Metabolites detected in Burkholderia multivorans ATCC 17616 grown in LB

Burkholderia multivorans is among the most frequently isolated Burkholderia cepacia complex species in cystic fibrosis; ATCC 17616 is a soil-derived laboratory reference strain. Cultures were grown in LB broth, some with trimethoprim, which blocks folate synthesis, and compounds were named by LC-MS/MS spectral library matching with all conditions pooled.

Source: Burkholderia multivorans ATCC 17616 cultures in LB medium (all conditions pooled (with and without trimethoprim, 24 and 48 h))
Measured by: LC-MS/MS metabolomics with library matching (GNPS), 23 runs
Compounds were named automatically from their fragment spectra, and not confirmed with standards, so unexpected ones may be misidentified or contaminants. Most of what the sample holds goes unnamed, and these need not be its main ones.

Metabolite	Runs found in
Cyclo(Trp-Pro)	8/23
Indole-3-carboxylic acid	2/23
Phe-C10:0	2/23

Matches include the cyclic dipeptide cyclo(Trp-Pro), plus occasional indole-3-carboxylic acid and decanoyl phenylalanine. The cyclic dipeptide may partly derive from the peptone-based medium.